Bis(5'-nucleosyl)-tetraphosphatase, symmetrical (apaH), Bordetella pertussis [Q7W041]

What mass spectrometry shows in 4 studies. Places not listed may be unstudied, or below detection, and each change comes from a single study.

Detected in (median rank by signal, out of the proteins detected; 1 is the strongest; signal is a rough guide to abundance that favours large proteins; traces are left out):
  cultured cells	rank 690 of 1500 (4 studies, 550 to 750)

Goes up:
  iron-depleted vs iron-replete medium, hfq mutant — Bordetella pertussis Tohama I cultured in Steiner-Scholte medium — 2x (n=4)

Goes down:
  hfq deletion vs wild type, both in iron-replete medium — Bordetella pertussis Tohama I cultured in Steiner-Scholte medium — 2.3x (n=4)
  iron-depleted vs iron-replete medium, wild type — Bordetella pertussis Tohama I cultured in Steiner-Scholte medium — 1.6x (n=4)